Bacillus subtilis tcdA (tRNA threonylcarbamoyladenosine dehydratase)

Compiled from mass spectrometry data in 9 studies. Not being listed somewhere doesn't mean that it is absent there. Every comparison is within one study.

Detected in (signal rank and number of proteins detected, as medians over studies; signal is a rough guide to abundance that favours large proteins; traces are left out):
• cultured cells  rank 440 of 1700 (6 studies, 310 to 820)
• pellicle biofilm  rank 760 of 2500 (1 study)
• spores  rank 760 of 1500 (2 studies, 740 to 780)

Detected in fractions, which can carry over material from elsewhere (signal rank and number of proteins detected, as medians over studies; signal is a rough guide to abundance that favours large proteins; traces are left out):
• cultured cells, soluble fraction  rank 450 of 1700 (1 study)

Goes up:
• Bacillus subtilis cultures grown in LB medium at 37 °C | 60 min at 54 °C vs before heat shock, ymcA deletion | 1.7-fold (n=3)
• Bacillus subtilis 168 cells grown in LB | ymcA deletion vs wild type, late exponential phase | 2.2-fold (n=4)
• Bacillus subtilis 168 cells grown in LB | ymcA deletion vs (p)ppGpp0 parent, late exponential phase | 2.3-fold (n=4)

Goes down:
• Bacillus subtilis PY79 wild-type cells | 3% ethanol (60 min) vs untreated | 2-fold (n=3)
• Bacillus subtilis PY79 cells with clean deletion of rsbRA-rsbS and all other stressosome components | 3% ethanol (60 min) vs untreated, in stressosome deletion strain | 2-fold (n=3)
• Bacillus subtilis PY79 cells with stop codons in rsbRA and rsbS and deletion of other stressosome components | 3% ethanol (60 min) vs untreated, in rsbRA/rsbS stop-codon strain | 1.8-fold (n=3)
• Bacillus subtilis 168 cells grown in LB | transition phase vs late exponential phase, wild type | 1.9-fold (n=4)